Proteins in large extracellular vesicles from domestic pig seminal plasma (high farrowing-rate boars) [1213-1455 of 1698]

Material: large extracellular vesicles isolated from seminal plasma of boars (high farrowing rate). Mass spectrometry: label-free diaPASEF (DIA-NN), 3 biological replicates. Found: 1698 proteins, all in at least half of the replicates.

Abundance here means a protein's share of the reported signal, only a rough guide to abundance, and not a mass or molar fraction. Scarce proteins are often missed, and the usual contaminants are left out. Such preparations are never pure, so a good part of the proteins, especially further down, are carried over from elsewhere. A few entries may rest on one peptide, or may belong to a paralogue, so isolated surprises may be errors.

Transmembrane protein 100 (TMEM100) [F1RSE2]: 34 ppm; Phospholipase A1 member A (PLA1A) [A0A287B3B2]: 34 ppm; Beta-galactosidase (GLB1L2) [A0A4X1V7L6]: 34 ppm; Transmembrane 4 L six family member 1 (TM4SF1) [A0A4X1T081]: 34 ppm; Ubiquitin-like protein (UBL3) [A0A287B7A4]: 33 ppm; Immunity related GTPase Q (IRGQ) [A0A4X1W4P4]: 33 ppm; Phosphatidylinositol 4-kinase alpha (PI4KA) [A0A286ZXT3]: 33 ppm; Ras-related protein Rab-6B (RAB6B) [A0A5G2R1S2]: 33 ppm.
NAD(P)(+)--arginine ADP-ribosyltransferase (ART3) [A0A4X1SWR7]: 33 ppm; Perilipin (PLIN3) [A0A286ZIN9]: 33 ppm; Aldehyde dehydrogenase (ALDH3B1) [A0A0K1TQQ2]: 33 ppm; Rho-related GTP-binding protein RhoG (RAC3) [A0A8W4FFM1]: 33 ppm; folate gamma-glutamyl hydrolase (GGH) [A0A286ZMB2]: 33 ppm; Plakophilin-3 (PKP3) [A0A286ZNN1]: 33 ppm; Tryptophan--tRNA ligase, cytoplasmic (WARS1) [A0A4X1TNA0]: 33 ppm; Cyclin Y like 1 (CCNYL1) [A0A4X1UYZ9]: 33 ppm.
Metallothionein (MT1D) [A0A4X1SEK1]: 33 ppm; Uncharacterized protein (A0A4X1VFX2): 32 ppm; Amidophosphoribosyltransferase (PPAT) [A0A4X1TR87]: 32 ppm; 5'-AMP-activated protein kinase catalytic subunit alpha-1 (PRKAA1) [D0G7E1]: 32 ppm; Protein kinase C epsilon type (PRKCE) [A0A4X1SIM2]: 32 ppm; RALBP1 associated Eps domain containing 2 (REPS2) [A0A4X1UXG3]: 32 ppm; Small ribosomal subunit protein uS2 (RPSA) [A0A480SME4]: 32 ppm; Small ribosomal subunit protein uS5 (RPS2) [A0A287ASU4]: 32 ppm.
PPP2CA [A0A4X1VTD3]: 32 ppm; V-type proton ATPase subunit F (ATP6V1F) [A0A8D1H0W9]: 32 ppm; Serine protease 48 (A0A480JMX8): 32 ppm; Beta-defensin (A0A4X1V767): 32 ppm; Protein-arginine deiminase (PADI2) [A0A5K1VJD9]: 31 ppm; Serine/threonine-protein phosphatase (PPP1CC) [A0A287A6R4]: 31 ppm; Uncharacterized protein (A0A8D1H4Y1): 31 ppm; Chloride intracellular channel protein (CLIC5) [A0A5G2QKB6]: 31 ppm.
Prefoldin subunit 6 (PFDN6) [A0A4X1TGI0]: 31 ppm; Small ribosomal subunit protein uS13 (RPS18) [A0A8D0NEW8]: 31 ppm; Long-chain-fatty-acid--CoA ligase ACSBG2 (ACSBG2) [A0A287AJ16]: 31 ppm; ATP-citrate synthase (ACLY) [A0A0B8RW53]: 31 ppm; Methylosome protein WDR77 (WDR77) [A0A286ZU25]: 31 ppm; Magnesium-dependent phosphatase 1 (MDP1) [A0A287B391]: 30 ppm; Proline rich transmembrane protein 1 (PRRT1) [A0A4X1VBA5]: 30 ppm; T-complex protein 1 subunit delta (CCT4) [A0A4X1WBL9]: 30 ppm.
T-complex protein 1 subunit eta (CCT7) [A0A4X1W928]: 30 ppm; Actin related protein 3B (ACTR3B) [A0A287B7W6]: 30 ppm; 26S proteasome non-ATPase regulatory subunit 9 (PSMD9) [A0A286ZLP7]: 30 ppm; FAM107A [A0A4X1VJU3]: 30 ppm; Protein kinase C delta type (PRKCD) [A0A0B8RZ89]: 30 ppm; Multiple PDZ domain protein (MPDZ) [A0A286ZL01]: 30 ppm; Renin receptor (ATP6AP2) [A0A287AJK1]: 30 ppm; HINT3 [F1S2W6]: 30 ppm.
Rab9 effector protein with kelch motifs (RABEPK) [A0A287BR94]: 30 ppm; Prominin 1 (PROM1) [A0A287B1A8]: 29 ppm; SH3 and multiple ankyrin repeat domains 2 (SHANK2) [A0A4X1SG25]: 29 ppm; Membrane spanning 4-domains A14 (MS4A14) [A0A5G2QHP5]: 29 ppm; Lipocalin 9 (LCN9) [A0A287AE71]: 29 ppm; non-specific serine/threonine protein kinase (PAK1) [A0A4X1UCR1]: 29 ppm; Serine/threonine-protein kinase OSR1 (OXSR1) [A0A0B8RTE4]: 29 ppm; Regulator of G-protein signaling 22 (RGS22) [A0A286ZPS3]: 29 ppm.
Lysosomal Pro-X carboxypeptidase (PRCP) [A0A287AQY0]: 29 ppm; Fibrocystin-L (PKHD1L1) [A0A8D0VAY5]: 29 ppm; Phosphoglycerate kinase (PGK2) [A0A8D0MKJ8]: 29 ppm; ADP ribosylation factor like GTPase 13B (ARL13B) [A0A480SX75]: 29 ppm; Villin-1 (VIL1) [A0A5G2QPM5]: 28 ppm; Drebrin (DBN1) [A0A287A0I8]: 28 ppm; Chronophin (PDXP) [A0A287AZ54]: 28 ppm; ADAM metallopeptidase domain 32 (ADAM32) [A0A287B988]: 28 ppm.
CYFIP related Rac1 interactor A (CYRIA) [A0A287ADN2]: 28 ppm; V-type proton ATPase subunit C (ATP6V1C2) [A0A287B7P0]: 28 ppm; Transmembrane protein 190 (TMEM190) [A0A287B7U4]: 28 ppm; Alpha2 chain of type I collagen (COL1A2) [A0A1S7J1Y9]: 27 ppm; Glyoxylate reductase/hydroxypyruvate reductase (LOC100157017) [A0A287A5X0]: 27 ppm; Prostaglandin reductase 1 (PTGR1) [A0A287A5G5]: 27 ppm; Transport and golgi organization 2 homolog (TANGO2) [A0A5G2QMR1]: 27 ppm; Cytosolic Fe-S cluster assembly factor NUBP2 (NUBP2) [A0A286ZPJ6]: 27 ppm.
UDP-glucose 4-epimerase (GALE) [A0A287B9S9]: 27 ppm; NAP1L1 [A0A287AEQ6]: 27 ppm; Septin (SEPTIN7) [A0A286ZJ16]: 27 ppm; A disintegrin and metallopeptidase domain 3-like (LOC100049687) [A0A4X1VRC2]: 27 ppm; Guanylate cyclase (GUCY2C) [A0A287B5N6]: 27 ppm; Adaptin ear-binding coat-associated protein 1 (NECAP1) [A0A286ZUQ6]: 27 ppm; RAB6A, member RAS onco family (RAB6A) [A0A4X1UP16]: 26 ppm; VPS37C subunit of ESCRT-I (VPS37C) [A0A286ZXK7]: 26 ppm.
Protein tyrosine phosphatase 4A2 (PTP4A2) [A0A4X1W0Q7]: 26 ppm; GGT1 [A0A5G2QJ47]: 26 ppm; Junctional adhesion molecule A (F11R) [A0A4X1VS15]: 26 ppm; Ras-related protein Rab-13 (RAB13) [A0A4X1VZW5]: 26 ppm; 2-aminoethanethiol dioxygenase (ADO) [A0A4X1TUH7]: 26 ppm; Bactericidal permeability-increasing protein (BPI) [A0A287BLV6]: 26 ppm; Testin (A0A480T0X9): 26 ppm; Dedicator of cytokinesis 9 (DOCK9) [A0A287A686]: 26 ppm.
1-phosphatidylinositol-5-phosphate 4-kinase (PIP4K2B) [A0A286ZQ65]: 26 ppm; Iron-sulfur cluster assembly 2 homolog, mitochondrial (ISCA2) [A0A5G2RC38]: 26 ppm; Tropomyosin alpha-4 chain (TPM4) [A0A8D0X3B5]: 26 ppm; Family with sequence similarity 151 member B (FAM151B) [A0A4X1T6F7]: 26 ppm; NHS like 3 (NHSL3) [A0A287BIC6]: 26 ppm; Complement factor D (A0A480UQ82): 26 ppm; Fumarylacetoacetase-like C-terminal domain-containing protein (FAHD2A) [A0A287AAP0]: 26 ppm; 4a-hydroxytetrahydrobiopterin dehydratase (PCBD2) [A0A4X1V3R6]: 26 ppm.
adenylate cyclase (ADCY7) [A0A0B8RW44]: 26 ppm; Small glutamine-rich tetratricopeptide repeat-containing protein alpha (SGTA) [A0A287A1V6]: 26 ppm; CUE domain-containing protein (A0A8D0Q313): 26 ppm; PRORP [A0A4X1T9I9]: 25 ppm; Immunoglobulin lambda-like polypeptide 5 (LOC100523213) [A0A8D0YFK8]: 25 ppm; Serine incorporator 3 (SERINC3) [A0A287BLF3]: 25 ppm; LOC110262290 [A0A4X1VEY6]: 25 ppm; Coagulation factor VIII (F8) [A0A4X1T893]: 25 ppm.
Serine/threonine-protein phosphatase (PPP1CA) [A0A4X1T6I4]: 25 ppm; Sorting nexin (SNX6) [A0A287AGT7]: 25 ppm; Jupiter microtubule associated homolog 2 (JPT2) [A0A5G2QK57]: 25 ppm; 60S ribosomal protein L7a (LOC100525692) [A0A8D1ABC4]: 25 ppm; Chaperonin containing TCP1 subunit 6A (CCT6A) [A0A5G2R5Y6]: 25 ppm; AP-1 complex subunit mu-2 (AP1M2) [I3LE99]: 25 ppm; S-phase kinase-associated protein 1 (SKP1) [A0A287ARU4]: 25 ppm; Serine protease HTRA1 (HTRA1) [A0A4X1SI53]: 25 ppm.
Phosphofurin acidic cluster sorting protein 1 (PACS1) [A0A287BMC4]: 24 ppm; DnaJ homolog subfamily A member 1 (DNAJA1) [A0A4X1UQS4]: 24 ppm; Rho-associated protein kinase 2 (ROCK2) [A0A4X1U8L4]: 24 ppm; Tyrosine-protein kinase (CSK) [A0A8D0YU43]: 24 ppm; T-complex protein 1 subunit theta (CCT8) [I3LCA2]: 24 ppm; small monomeric GTPase (RIT1) [A0A4X1W166]: 24 ppm; Prokineticin receptor 1 (PROKR1) [A0A287B5V5]: 24 ppm; Bifunctional glutamate/proline--tRNA ligase (EPRS1) [A0A286ZQW0]: 24 ppm.
Heat shock protein 105 kDa (HSPH1) [A0A286ZMW4]: 24 ppm; AP-2 complex subunit alpha (AP2A1) [A0A4X1VSA7]: 24 ppm; Uncharacterized protein (A0A4X1TLE5): 24 ppm; Calcium binding protein 39 like (CAB39L) [A0A286ZRA7]: 24 ppm; Zona pellucida binding protein (ZPBP) [A0A4X1TC56]: 24 ppm; Band 4.1-like protein 4A (EPB41L4A) [A0A5G2Q913]: 24 ppm; PTPRS [A0A286ZIH1]: 24 ppm; Pyrroline-5-carboxylate reductase (PYCR3) [A0A287A3W3]: 24 ppm.
Zinc finger and BTB domain-containing protein 48 (ZBTB48) [A0A4X1W8J4]: 23 ppm; Beta-defensin (LOC106506206) [A0A287BJ98]: 23 ppm; 26S proteasome regulatory subunit 7 (PSMC2) [A0A4X1VAB8]: 23 ppm; Histone deacetylase 10 (HDAC10) [A0A287B9U5]: 23 ppm; Pleckstrin homology and coiled-coil domain containing D1 (PLEKHD1) [A0A8D0Z8W4]: 23 ppm; RNA helicase (EIF4A1) [A0A287A8V1]: 23 ppm; Peptidyl-prolyl cis-trans isomerase (PIN4) [A0A4X1W0F9]: 23 ppm; Uroporphyrinogen decarboxylase (UROD) [A0A287BNQ2]: 23 ppm.
Septin (SEPTIN6) [A0A173G6H1]: 22 ppm; Arylsulfatase A (ARSA) [A0A286ZTA6]: 22 ppm; Bifunctional UDP-N-acetylglucosamine 2-epimerase/N-acetylmannosamine kinase (GNE) [A0A287BHC3]: 22 ppm; TBC1 domain family member 24 (TBC1D24) [A0A4X1VTM9]: 22 ppm; Angiomotin (AMOT) [A0A4X1VZZ3]: 22 ppm; Sulfate transporter (SLC26A2) [A0A8D1DHE3]: 22 ppm; SRGAP2 [A0A8D0IMW1]: 22 ppm; Endogenous retrovirus group V member 1 Env polyprotein-like (LOC102164731) [A0A8D1ETI8]: 22 ppm.
Acid ceramidase (ASAH1) [A0A287B5G7]: 22 ppm; Rho GTPase-activating protein 27 (ARHGAP27) [A0A8D1CCU0]: 22 ppm; NRAS proto-onco, GTPase (NRAS) [A0A8D0UJJ0]: 22 ppm; Actin filament-associated protein 1-like 2 (AFAP1L2) [A0A8W4F8E4]: 22 ppm; V-crk sarcoma virus CT10 oncogene-like protein isoform b (B6DX83): 21 ppm; Cystatin E/M (CST6) [A0A4X1UDP8]: 21 ppm; CD44 antigen (CD44) [A0A5G2QN76]: 21 ppm; Bifunctional purine biosynthesis protein ATIC (ATIC) [A0A4X1UQT7]: 21 ppm.
Phosphatidylinositol 3-kinase regulatory subunit alpha (PIK3R1) [A0A0B8S032]: 21 ppm; Protein phosphatase 1 regulatory subunit 12A (PPP1R12A) [A0A287ATW2]: 21 ppm; SH3 domain containing GRB2 like 2, endophilin A1 (SH3GL2) [A0A8D0SB37]: 21 ppm; 40S ribosomal protein S6 (RPS6) [F2Z5Q6]: 21 ppm; Eukaryotic translation initiation factor 1 (EIF1) [A0A4X1U8Q2]: 21 ppm; RNA-binding protein 12B (RBM12B) [A0A287B6B9]: 21 ppm; Spermidine synthase (SRM) [A0A480SJI2]: 21 ppm; Thyroid hormone receptor interactor 10 (TRIP10) [A0A4X1VKJ1]: 21 ppm.
Catenin alpha-1 (CTNNA1) [A0A287AJ96]: 21 ppm; Krev interaction trapped protein 1 (KRIT1) [A0A286ZJV8]: 21 ppm; Eukaryotic translation initiation factor 4E (EIF4E) [A0A4X1UC72]: 21 ppm; Thioredoxin (TXNDC8) [A0A4X1V5P3]: 21 ppm; Melanoma-associated antigen D4 isoform 1 (LOC100523107) [A0A480Q049]: 21 ppm; Ubiquitin-conjugating enzyme E2 K (UBE2K) [A0A4X1V0N7]: 20 ppm; BAR/IMD domain-containing adapter protein 2-like 1 (BAIAP2L1) [A0A8D0VHT9]: 20 ppm; Eukaryotic peptide chain release factor subunit 1 (ETF1) [A0A4X1V4W0]: 20 ppm.
B-cell CLL/lymphoma 6 (BCL6) [A0A0B8RZR0]: 20 ppm; 8-oxo-dGDP phosphatase NUDT18 (NUDT18) [A0A4X1VGK3]: 20 ppm; Ras GTPase-activating protein 2 (RASA2) [A0A287B5R2]: 20 ppm; Metal transporter (CNNM3) [A0A287A4N8]: 20 ppm; palmitoyl-protein hydrolase (ABHD17A) [A0A4X1VNU3]: 20 ppm; Ras-related protein Rab-4 (RAB4A) [A0A4X1U7Z5]: 20 ppm; ADAM29 [A0A8W4FJR1]: 20 ppm; Ectonucleoside triphosphate diphosphohydrolase 1 (ENTPD1) [A0A0B8RZL3]: 20 ppm.
Uncharacterized protein (LOC110255331) [A0A286ZVQ0]: 20 ppm; Glucosamine 6-phosphate N-acetyltransferase (GNPNAT1) [F1SFE4]: 20 ppm; GOLPH3L [A0A4X1SF78]: 20 ppm; Sushi domain-containing protein (A0A8D0THA4): 20 ppm; IgA heavy chian constant region (IGHA) [K7ZRK0]: 20 ppm; Uridine 5'-monophosphate synthase (UMPS) [A0A4X1TM93]: 20 ppm; Protein transport protein Sec31A (SEC31A) [A0A287AJF0]: 20 ppm; Integrin beta (ITGB6) [A0A287BIH5]: 20 ppm.
Signal peptide peptidase-like 2B (SPPL2B) [A0A287BCL8]: 20 ppm; CORO7 [A0A4X1VMF0]: 20 ppm; Serine/threonine-protein kinase LMTK2 (LMTK2) [A0A8D0VJQ3]: 20 ppm; Basement membrane-specific heparan sulfate proteoglycan core protein (HSPG2) [A0A286ZHV7]: 20 ppm; Small integral membrane protein 5 (SMIM5) [A0A286ZNH1]: 19 ppm; CEACAM1 [A0A8D0VX06]: 19 ppm; Spectrin alpha chain, non-erythrocytic 1 (SPTAN1) [A0A0B8RZ36]: 19 ppm; ITIH4 [A0A8D0ID15]: 19 ppm.
Tetraspanin (LOC100739719) [A0A4X1U084]: 19 ppm; Adenine phosphoribosyltransferase (APRT) [A0A4X1TEA2]: 19 ppm; calcium/calmodulin-dependent protein kinase (CAMK1D) [A0A4X1TEF6]: 19 ppm; Protein phosphatase 1H (PPM1H) [A0A287AK28]: 19 ppm; Ubiquitin-like modifier-activating enzyme 5 (UBA5) [A0A287ATP9]: 19 ppm; Ras-related protein Rap-2 (RAP2C) [I3LH60]: 19 ppm; ATP binding cassette subfamily A member 14 (ABCA14) [A0A8W4F9G4]: 19 ppm; MIEN1 [F1RX93]: 19 ppm.
Proliferation-inducing protein 13 (C9H1orf21) [A0A4X1TWG8]: 19 ppm; Reticulocalbin-1 (RCN1) [A0A4X1SU18]: 19 ppm; Polypeptide N-acetylgalactosaminyltransferase (GALNT2) [A0A287A6N0]: 19 ppm; Septin 9 (SEPTIN9) [A0A8D0SDN0]: 19 ppm; DNA damage-binding protein 1 (DDB1) [A0A4X1VLC3]: 19 ppm; SMPDL3B [A0A287BJW1]: 18 ppm; Protein S100 (S100A11) [A0A5G2QQA2]: 18 ppm; inositol-polyphosphate 5-phosphatase (INPP5A) [A0A287BRF7]: 18 ppm.
26S proteasome non-ATPase regulatory subunit 1 (PSMD1) [A0A0B8RTB9]: 18 ppm; RB binding protein 7, chromatin remodeling factor (RBBP7) [A0A4X1UWQ1]: 18 ppm; G1 to S phase transition 1 (GSPT1) [A0A287AMP7]: 18 ppm; MTOR-associated protein MEAK7 (MEAK7) [A0A4X1T484]: 18 ppm; Interleukin 17D (IL17D) [A0A4X1TXB4]: 18 ppm; ADP-ribosylhydrolase ARH3 (ADPRS) [A0A4X1VXS6]: 18 ppm; Glutaminyl-peptide cyclotransferase (QPCT) [A0A287AEJ1]: 18 ppm; Unconventional myosin-Id (A0A8D0XHS6): 18 ppm.
Peptidyl-prolyl cis-trans isomerase (PPIL3) [F2Z5T7]: 18 ppm; F-box protein 6 (FBXO6) [A0A287A070]: 18 ppm; Neuron-specific calcium-binding protein hippocalcin (HPCA) [A0A5S6HHF1]: 18 ppm; Alpha-1,4 glucan phosphorylase (PYGL) [A0A287AL94]: 17 ppm; Zonadhesin (ZAN) [A0A4X1UB33]: 17 ppm; 5'-nucleotidase (NT5E) [A0A5G2QXR8]: 17 ppm; WD repeat-containing protein 13 (WDR13) [A0A8D0XCH5]: 17 ppm; Rab11 family-interacting protein 5 (RAB11FIP5) [A0A4X1W267]: 17 ppm.
Carnosine N-methyltransferase (CARNMT1) [A0A8D0RQ21]: 17 ppm; Solute carrier family 11 member 2 (SLC11A2) [A0A286ZVW1]: 17 ppm; Parvalbumin (PVALB) [A0A287ALJ2]: 17 ppm; alpha-mannosidase (MAN2C1) [A0A287A829]: 17 ppm; small monomeric GTPase (RAB27A) [A0A5S6HWI0]: 17 ppm; Syntaxin-binding protein 1 (STXBP1) [A0A286ZZB2]: 17 ppm; MICAL like 1 (MICALL1) [A0A8D1B409]: 16 ppm; Espin (A0A8D0Y640): 16 ppm.
Golgi apparatus protein 1 (GLG1) [A0A0B8RVW2]: 16 ppm; Eukaryotic translation initiation factor 2 subunit 2 (EIF2S2) [A0A4X1T4S6]: 16 ppm; Receptor-type tyrosine-protein phosphatase F (PTPRF) [A0A287A7L8]: 16 ppm; TBC1 domain family member 12 (TBC1D12) [A0A287BKL0]: 16 ppm; T-complex protein 1 subunit beta (CCT2) [A0A4X1VWT0]: 16 ppm; Plakophilin-1 (PKP1) [A0A4X1SJ26]: 16 ppm; ATP-dependent 6-phosphofructokinase (PFKL) [A0A480K104]: 16 ppm; MYG1 [A0A4X1W5V3]: 16 ppm.
Thioredoxin reductase 1, cytoplasmic (TXNRD1) [A0A4X1T629]: 16 ppm; Furin (FURIN) [A0A0B8RSX3]: 16 ppm; Basal cell adhesion molecule (BCAM) [A0A4X1W1K5]: 16 ppm.